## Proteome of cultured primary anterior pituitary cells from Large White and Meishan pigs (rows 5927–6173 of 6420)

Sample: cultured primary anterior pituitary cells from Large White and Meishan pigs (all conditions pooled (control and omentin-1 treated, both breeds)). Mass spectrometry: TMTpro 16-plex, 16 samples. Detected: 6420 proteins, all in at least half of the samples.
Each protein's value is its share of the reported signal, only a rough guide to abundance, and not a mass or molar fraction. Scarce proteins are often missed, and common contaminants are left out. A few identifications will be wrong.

5927. MTFR1L, Mitochondrial fission regulator [10 ppm]
5928. BCL10, B-cell CLL/lymphoma 10 [10 ppm]
5929. USP19, ubiquitinyl hydrolase 1 [10 ppm]
5930. ARGLU1, Arginine and glutamate rich 1 [10 ppm]
5931. PAAF1, Proteasomal ATPase associated factor 1 [10 ppm]
5932. TXNL4A, Thioredoxin-like protein [9.9 ppm]
5933. SLC39A14, Metal cation symporter ZIP14 [9.9 ppm]
5934. RPAP1, RNA polymerase II associated protein 1 [9.9 ppm]
5935. LOC110255361, VLIG-type G domain-containing protein [9.9 ppm]
5936. SMIM15, Small integral membrane protein 15 [9.9 ppm]
5937. SMG5, Nonsense-mediated mRNA decay factor [9.9 ppm]
5938. ADISSP, Adipose-secreted signaling protein [9.8 ppm]
5939. INTS5, Integrator complex subunit 5 [9.8 ppm]
5940. RPE, Ribulose-phosphate 3-epimerase [9.8 ppm]
5941. FAM120C, Family with sequence similarity 120C [9.8 ppm]
5942. RHBDD2, Rhomboid domain containing 2 [9.8 ppm]
5943. MOB2, MOB kinase activator 2 [9.8 ppm]
5944. GID4, GID complex subunit 4 homolog [9.8 ppm]
5945. GEMIN8, Gem nuclear organelle associated protein 8 [9.8 ppm]
5946. MCM3AP, Minichromosome maintenance complex component 3 associated protein [9.8 ppm]
5947. DENND1A, DENN domain containing 1A [9.7 ppm]
5948. YIPF4, Protein YIPF [9.7 ppm]
5949. RNASEH2B, Ribonuclease H2 subunit B [9.7 ppm]
5950. BMPR1B, receptor protein serine/threonine kinase [9.6 ppm]
5951. TMEM9, Transmembrane protein 9 [9.6 ppm]
5952. AQP4, Aquaporin-4 [9.6 ppm]
5953. LZTS2, Leucine zipper putative tumor suppressor 2 [9.6 ppm]
5954. SLC5A6, Sodium-dependent multivitamin transporter [9.6 ppm]
5955. SLBP, Stem-loop binding protein [9.6 ppm]
5956. GNB4, G protein subunit beta 4 [9.6 ppm]
5957. INTS2, Integrator complex subunit 2 [9.6 ppm]
5958. LOXL4, Lysyl oxidase like 4 [9.6 ppm]
5959. ARL13B, ADP ribosylation factor like GTPase 13B [9.6 ppm]
5960. MEX3C, Mex-3 RNA binding family member C [9.5 ppm]
5961. CBLL1, E3 ubiquitin-protein ligase Hakai [9.5 ppm]
5962. GABPA, GA binding protein transcription factor subunit alpha [9.5 ppm]
5963. SHPK, Sedoheptulokinase [9.5 ppm]
5964. DHX32, DEAH-box helicase 32 (putative) [9.5 ppm]
5965. MDFIC, MyoD family inhibitor domain containing [9.5 ppm]
5966. PRKAG2, Protein kinase AMP-activated non-catalytic subunit gamma 2 [9.5 ppm]
5967. FUT4, Fucosyltransferase [9.4 ppm]
5968. WDR41, WD repeat domain 41 [9.4 ppm]
5969. RABGEF1, RAB guanine nucleotide exchange factor 1 [9.4 ppm]
5970. PTPRS, protein-tyrosine-phosphatase [9.4 ppm]
5971. RGS10, Regulator of G protein signaling 10 [9.4 ppm]
5972. LOC106507258, IF rod domain-containing protein [9.4 ppm]
5973. LOC110255312, IF rod domain-containing protein [9.4 ppm]
5974. RABAC1, Prenylated Rab acceptor protein 1 [9.4 ppm]
5975. C12H17orf75, Chromosome 12 C17orf75 homolog [9.4 ppm]
5976. PGPEP1, Pyroglutamyl-peptidase I [9.3 ppm]
5977. ORMDL3, ORM1-like protein [9.3 ppm]
5978. METTL3, mRNA m(6)A methyltransferase [9.3 ppm]
5979. PPP1R14B, Protein phosphatase 1 regulatory subunit 14B [9.3 ppm]
5980. AKAP17A, A-kinase anchoring protein 17A [9.3 ppm]
5981. SLC25A26, Mitochondrial S-adenosylmethionine carrier protein [9.2 ppm]
5982. SKA2, Spindle and kinetochore-associated protein 2 [9.2 ppm]
5983. SERPINA5, Plasma serine protease inhibitor preproprotein [9.2 ppm]
5984. SAAL1, Serum amyloid A like 1 [9.2 ppm]
5985. MPPE1, Metallophosphoesterase 1 [9.2 ppm]
5986. PPAT, Amidophosphoribosyltransferase [9.2 ppm]
5987. SH3BP2, SH3 domain binding protein 2 [9.2 ppm]
5988. UTP25, U3 small nucleolar RNA-associated protein 25 homolog [9.2 ppm]
5989. GALNT11, Polypeptide N-acetylgalactosaminyltransferase [9.2 ppm]
5990. ZNF598, Zinc finger protein 598, E3 ubiquitin ligase [9.1 ppm]
5991. MPV17, Protein Mpv17 [9.1 ppm]
5992. CXHXorf38, Chromosome X CXorf38 homolog [9.1 ppm]
5993. PPIP5K2, Inositol hexakisphosphate and diphosphoinositol-pentakisphosphate kinase [9.1 ppm]
5994. OSBPL6, Oxysterol-binding protein [9.1 ppm]
5995. C2H1orf35, Chromosome 2 C1orf35 homolog [9.1 ppm]
5996. PEX26, Peroxisomal biogenesis factor 26 [9.1 ppm]
5997. ARHGAP42, Rho GTPase-activating protein 42 [9.1 ppm]
5998. DTNA, Dystrobrevin [9.1 ppm]
5999. LARGE2, LARGE xylosyl- and glucuronyltransferase 2 [9 ppm]
6000. PAXBP1, PAX3 and PAX7 binding protein 1 [9 ppm]
6001. KCNMA1, Calcium-activated potassium channel subunit alpha-1 [9 ppm]
6002. CYP4B1, Cytochrome P450 family 4 subfamily B member 1 [9 ppm]
6003. MTRFR, Mitochondrial translation release factor in rescue [9 ppm]
6004. ARNTL, Basic helix-loop-helix ARNT-like protein 1 [9 ppm]
6005. C4H1orf43, Chromosome 4 C1orf43 homolog [9 ppm]
6006. MTHFS, 5-formyltetrahydrofolate cyclo-ligase [9 ppm]
6007. SLC66A2, Solute carrier family 66 member 2 [9 ppm]
6008. URB2, URB2 ribosome biosis homolog [8.9 ppm]
6009. DCBLD1, Discoidin, CUB and LCCL domain containing 1 [8.9 ppm]
6010. RPUSD3, Mitochondrial mRNA pseudouridine synthase RPUSD3 isoform 1 [8.9 ppm]
6011. SMYD2, N-lysine methyltransferase SMYD2 [8.9 ppm]
6012. STAMBP, STAM binding protein [8.9 ppm]
6013. LOC100522887, Caspase-4 [8.9 ppm]
6014. SLC39A1, Solute carrier family 39 member 1 [8.9 ppm]
6015. CHRAC1, Chromatin accessibility complex subunit 1 [8.9 ppm]
6016. COA8, Cytochrome c oxidase assembly factor 8 [8.8 ppm]
6017. THEM6, Protein THEM6 [8.8 ppm]
6018. PPP2R5C, Serine/threonine-protein phosphatase 2A 56 kDa regulatory subunit [8.8 ppm]
6019. TMTC2, dolichyl-phosphate-mannose--protein mannosyltransferase [8.8 ppm]
6020. KNOP1, Lysine rich nucleolar protein 1 [8.8 ppm]
6021. LGR4, Leucine-rich repeat-containing G-protein coupled receptor 4 [8.8 ppm]
6022. RSBN1, Round spermatid basic protein 1 [8.7 ppm]
6023. PROC, Vitamin K-dependent protein C [8.7 ppm]
6024. MARVELD1, MARVEL domain containing 1 [8.7 ppm]
6025. TBC1D1, TBC1 domain family member 1 [8.7 ppm]
6026. RFX5, DNA-binding protein RFX5 isoform X1 [8.7 ppm]
6027. ADIPOQ, Adiponectin [8.7 ppm]
6028. SEMA4F, Ssemaphorin 4F [8.7 ppm]
6029. VEZF1, Vascular endothelial zinc finger 1 [8.7 ppm]
6030. TMEM131L, Transmembrane 131 like [8.6 ppm]
6031. PARP14, Poly [ADP-ribose] polymerase [8.6 ppm]
6032. PNPLA7, Patatin like phospholipase domain containing 7 [8.6 ppm]
6033. CDC16, Cell division cycle 16 [8.6 ppm]
6034. PRMT3, Protein arginine methyltransferase 3 [8.6 ppm]
6035. IFT80, Intraflagellar transport 80 [8.6 ppm]
6036. NPEPL1, Aminopeptidase-like 1 [8.6 ppm]
6037. POMK, Protein O-mannose kinase [8.6 ppm]
6038. PHF3, PHD finger protein 3 [8.5 ppm]
6039. POLR3B, DNA-directed RNA polymerase subunit beta [8.5 ppm]
6040. MAEA, E3 ubiquitin-protein transferase MAEA [8.5 ppm]
6041. CNOT8, poly(A)-specific ribonuclease [8.5 ppm]
6042. SUSD2, Sushi domain containing 2 [8.5 ppm]
6043. TCIM, Transcriptional and immune response regulator [8.5 ppm]
6044. EI24, EI24 autophagy associated transmembrane protein [8.5 ppm]
6045. PDGFRB, Platelet-derived growth factor receptor beta [8.4 ppm]
6046. LHPP, Phospholysine phosphohistidine inorganic pyrophosphate phosphatase [8.4 ppm]
6047. DOLK, dolichol kinase [8.4 ppm]
6048. EIF4E2, Eukaryotic translation initiation factor 4E family member 2 [8.3 ppm]
6049. POLE3, DNA polymerase epsilon subunit 3 [8.3 ppm]
6050. SPOCK3, SPARC (osteonectin), cwcv and kazal like domains proteoglycan 3 [8.3 ppm]
6051. DFFA, DNA fragmentation factor subunit alpha [8.3 ppm]
6052. WDR35, WD repeat-containing protein 35 [8.3 ppm]
6053. KIAA1191, Putative monooxygenase p33MONOX [8.3 ppm]
6054. IMMP2L, Mitochondrial inner membrane protease subunit [8.3 ppm]
6055. RNF123, RING-type E3 ubiquitin transferase [8.3 ppm]
6056. TBC1D30, TBC1 domain family member 30 [8.3 ppm]
6057. FAM83F, Family with sequence similarity 83 member F [8.3 ppm]
6058. ELK3, ETS domain-containing protein Elk-3 isoform 1 [8.3 ppm]
6059. UBE2R2, Ubiquitin conjugating enzyme E2 R2 [8.2 ppm]
6060. SNX7, Sorting nexin 7 [8.2 ppm]
6061. FAU, Small ribosomal subunit protein eS30 [8.2 ppm]
6062. AMMECR1L, AMMECR1 like [8.2 ppm]
6063. PLVAP, Plasmalemma vesicle associated protein [8.2 ppm]
6064. MED28, Mediator of RNA polymerase II transcription subunit 28 [8.2 ppm]
6065. MORF4L1, Mortality factor 4 like 1 [8.2 ppm]
6066. BRCC3, Lys-63-specific deubiquitinase [8.2 ppm]
6067. ARL6IP4, ADP-ribosylation factor-like protein 6-interacting protein 4 [8.2 ppm]
6068. LOC100154423, Protein associated with ABC transporters [8.2 ppm]
6069. LSM6, LSM6 homolog, U6 small nuclear RNA and mRNA degradation associated [8.2 ppm]
6070. ENY2, Transcription and mRNA export factor ENY2 [8.2 ppm]
6071. ANKH, ANKH inorganic pyrophosphate transport regulator [8.2 ppm]
6072. INTS10, Integrator complex subunit 10 [8.2 ppm]
6073. TTC12, Tetratricopeptide repeat domain 12 [8.1 ppm]
6074. BOD1L1, Biorientation of chromosomes in cell division 1 like 1 [8.1 ppm]
6075. SH3D21, SH3 domain containing 21 [8.1 ppm]
6076. RANBP6, RAN binding protein 6 [8.1 ppm]
6077. GLS2, glutaminase [8.1 ppm]
6078. ADGRG1, Adhesion G-protein coupled receptor G1 [8.1 ppm]
6079. LPL, Lipoprotein lipase [8 ppm]
6080. MPZL2, Myelin protein zero like 2 [8 ppm]
6081. FOXK2, Forkhead box K2 [8 ppm]
6082. SAV1, Protein salvador homolog 1 [7.9 ppm]
6083. TRAF3IP1, TRAF3 interacting protein 1 [7.9 ppm]
6084. SNAP47, Synaptosomal-associated protein 47 [7.9 ppm]
6085. ACBD6, Acyl-CoA-binding domain-containing protein 6 [7.9 ppm]
6086. TJP3, Tight junction protein 3 [7.9 ppm]
6087. SIKE1, Suppressor of IKBKE 1 [7.9 ppm]
6088. EXD2, Exonuclease 3-5 domain containing 2 [7.9 ppm]
6089. DOCK5, Dedicator of cytokinesis 5 [7.8 ppm]
6090. RENBP, N-acylglucosamine 2-epimerase [7.8 ppm]
6091. FAM3B, FAM3 metabolism regulating signaling molecule B [7.7 ppm]
6092. RETREG2, Reticulophagy regulator family member 2 [7.7 ppm]
6093. MLH1, DNA mismatch repair protein Mlh1 [7.7 ppm]
6094. SPATS2, Spermatogenesis associated serine rich 2 [7.7 ppm]
6095. UBR3, E3 ubiquitin-protein ligase [7.7 ppm]
6096. BSCL2, Seipin [7.7 ppm]
6097. MED15, Mediator of RNA polymerase II transcription subunit 15 [7.7 ppm]
6098. GLTP, Glycolipid transfer protein [7.7 ppm]
6099. HDAC3, Histone deacetylase 3 [7.7 ppm]
6100. ORC4, Origin recognition complex subunit 4 [7.6 ppm]
6101. KIF22, Kinesin-like protein [7.6 ppm]
6102. NBN, Nibrin [7.6 ppm]
6103. POLR1B, DNA-directed RNA polymerase subunit beta [7.6 ppm]
6104. A0A287AA42, Ig-like domain-containing protein [7.6 ppm]
6105. MTA1, Metastasis associated 1 [7.6 ppm]
6106. PPTC7, Protein phosphatase [7.6 ppm]
6107. ADAMTS1, ADAM metallopeptidase with thrombospondin type 1 motif 1 [7.6 ppm]
6108. CLIC3, Chloride intracellular channel 3 [7.5 ppm]
6109. GYG2, glycogenin glucosyltransferase [7.5 ppm]
6110. TAF1C, TATA-box binding protein associated factor, RNA polymerase I subunit C [7.5 ppm]
6111. IFT81, Intraflagellar transport 81 [7.4 ppm]
6112. MPV17L, MPV17 mitochondrial inner membrane protein like [7.4 ppm]
6113. INTS4, Integrator complex subunit 4 [7.4 ppm]
6114. POLR1A, DNA-directed RNA polymerase subunit [7.4 ppm]
6115. TBC1D31, TBC1 domain family member 31 [7.4 ppm]
6116. SSNA1, SS nuclear autoantigen 1 [7.3 ppm]
6117. SLC7A6, Phospholipase A2 group XV [7.3 ppm]
6118. RARRES1, Retinoic acid receptor responder 1 [7.3 ppm]
6119. AP4E1, Adaptor related protein complex 4 subunit epsilon 1 [7.3 ppm]
6120. ARID2, AT-rich interaction domain 2 [7.3 ppm]
6121. PLPP6, Polyisoprenoid diphosphate/phosphate phosphohydrolase PLPP6 [7.3 ppm]
6122. ESS2, Ess-2 splicing factor homolog [7.3 ppm]
6123. TNS3, Tensin 3 [7.3 ppm]
6124. COG2, Conserved oligomeric Golgi complex subunit 2 [7.3 ppm]
6125. STAR, U6 snRNA-associated Sm-like protein LSm1 [7.3 ppm]
6126. DENND2B, DENN domain containing 2B [7.3 ppm]
6127. COL15A1, Collagen type XV alpha 1 chain [7.3 ppm]
6128. F2RL1, F2R like trypsin receptor 1 [7.2 ppm]
6129. GYPC, Glycophorin C (Gerbich blood group) [7.2 ppm]
6130. MYO5C, Myosin VC [7.2 ppm]
6131. SH2D3A, SH2 domain containing 3A [7.2 ppm]
6132. CDCA5, Cell division cycle associated 5 [7.2 ppm]
6133. TJAP1, Tight junction associated protein 1 [7.2 ppm]
6134. PACS2, Phosphofurin acidic cluster sorting protein 2 [7.1 ppm]
6135. CELF2, CUGBP Elav-like family member 2 [7.1 ppm]
6136. LATS1, Large tumor suppressor kinase 1 [7.1 ppm]
6137. DAP, Death associated protein [7.1 ppm]
6138. SMYD5, Histone-lysine N-trimethyltransferase SMYD5 [7.1 ppm]
6139. RNF11, Ring finger protein 11 [7.1 ppm]
6140. LOC100153925, Mitotic-spindle organizing protein 2A isoform X4 [7.1 ppm]
6141. SYF2, Pre-mRNA-splicing factor SYF2 [7.1 ppm]
6142. ELAPOR2, Endosome-lysosome associated apoptosis and autophagy regulator family member 2 [7.1 ppm]
6143. YEATS2, YEATS domain containing 2 [7 ppm]
6144. MED21, Mediator of RNA polymerase II transcription subunit 21 [7 ppm]
6145. TRIM27, RING-type E3 ubiquitin transferase [7 ppm]
6146. PHKA1, Phosphorylase b kinase regulatory subunit [7 ppm]
6147. CYP1A1, Cytochrome P450 1A [7 ppm]
6148. SETDB1, Histone-lysine N-methyltransferase SETDB1 isoform X1 [7 ppm]
6149. MFSD1, Major facilitator superfamily domain-containing protein 1 [7 ppm]
6150. RPS6KC1, non-specific serine/threonine protein kinase [6.9 ppm]
6151. SERPINB2, Plasminogen activator inhibitor 2 [6.9 ppm]
6152. MREG, Melanoregulin [6.9 ppm]
6153. COL17A1, Collagen type XVII alpha 1 chain [6.8 ppm]
6154. SCHIP1, Schwannomin interacting protein 1 C-terminal domain-containing protein [6.8 ppm]
6155. TXNDC16, Thioredoxin domain containing 16 [6.8 ppm]
6156. CCDC88A, Coiled-coil domain containing 88A [6.8 ppm]
6157. MPHOSPH6, M-phase phosphoprotein 6 [6.8 ppm]
6158. SGCE, Epsilon-sarcoglycan [6.8 ppm]
6159. GPKOW, G-patch domain and KOW motifs-containing protein [6.8 ppm]
6160. ERF, ETS2 repressor factor [6.8 ppm]
6161. LRIG2, Leucine rich repeats and immunoglobulin like domains 2 [6.7 ppm]
6162. DAPK1, non-specific serine/threonine protein kinase [6.7 ppm]
6163. NCDN, Neurochondrin [6.7 ppm]
6164. ATM, Serine-protein kinase ATM [6.7 ppm]
6165. UNC119, Protein unc-119 homolog A [6.7 ppm]
6166. C13H3orf38, Chromosome 13 C3orf38 homolog [6.7 ppm]
6167. LOC100525572, Ig-like domain-containing protein [6.7 ppm]
6168. PASK, non-specific serine/threonine protein kinase [6.6 ppm]
6169. SMARCD1, SWI/SNF related, matrix associated, actin dependent regulator of chromatin, subfamily d, member 1 [6.6 ppm]
6170. EEF1AKMT1, EEF1A lysine methyltransferase 1 [6.6 ppm]
6171. HSPA1L, Heat shock 70 kDa protein 1-like [6.6 ppm]
6172. C18H7orf25, Chromosome 18 C7orf25 homolog [6.5 ppm]
6173. TERF2, Telomeric repeat-binding factor 2 [6.5 ppm]